# Rattus norvegicus Nmnat3 Nicotinamide-nucleotide adenylyltransferase

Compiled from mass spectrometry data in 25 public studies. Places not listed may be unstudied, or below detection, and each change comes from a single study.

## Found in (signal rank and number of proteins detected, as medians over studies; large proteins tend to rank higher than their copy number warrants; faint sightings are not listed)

kidney tubules | #1500 of 5900 (1 study)
heart left ventricle | #1300 of 3300 (4 studies, 700 to 1400)
heart | #1600 of 4600 (5 studies, 1000 to 1800)
glomerulus | #2100 of 6200 (1 study)
kidney | #2700 of 7300 (3 studies, 1900 to 2900)
liver | #2000 of 3900 (6 studies, 1000 to 2700)
left ventricle | #2700 of 5400 (1 study)
NR8383 cells | #2900 of 6000 (1 study)
skeletal muscle | #2200 of 3400 (1 study)
atrial cardiomyocytes | #2500 of 4400 (1 study)
spinal cord | #3400 of 6700 (2 studies, 2500 to 4300)
right ventricle | #3100 of 5300 (1 study)
neurointermediate lobe of pituitary | #4400 of 6800 (1 study)
frontal cortex | #4600 of 6700 (1 study)

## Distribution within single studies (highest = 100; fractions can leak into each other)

left ventricle 100, right ventricle 50, left atrium 32, right atrium 23
skeletal muscle 100, kidney 68, testis 26, lung 14

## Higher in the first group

rat RCS chondrosarcoma cells; Torin1 vs untreated, Tex264 knockout: 2× (n=4)

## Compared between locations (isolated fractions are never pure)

Rattus norvegicus; tubules vs glomeruli, after ex vivo perifusion: 2.2× higher (n=3)
heart tissue of rats; left atrium vs left ventricle: 3× lower (n=3)
Rattus norvegicus; lung vs kidney: 5.4× lower (n=4)
heart tissue of rats; right atrium vs right ventricle: 2.2× lower (n=3)
Rattus norvegicus; testis vs kidney: 2.5× lower (n=4)